== GSTK1 – Glutathione S-transferase kappa, Chlorocebus sabaeus [A0A0D9R4N4] ==

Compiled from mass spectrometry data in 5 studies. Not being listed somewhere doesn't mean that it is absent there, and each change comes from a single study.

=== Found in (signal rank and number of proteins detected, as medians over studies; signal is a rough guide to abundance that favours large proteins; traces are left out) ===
- Vero E6 cells (Chlorocebus sabaeus with Severe acute respiratory syndrome coronavirus 2); no. 1500 of 4300 (4 studies, 600 to 3000)
- COS-7 cells; no. 2200 of 7900 (1 study)
- Vero E6 cells; no. 2000 of 6100 (1 study)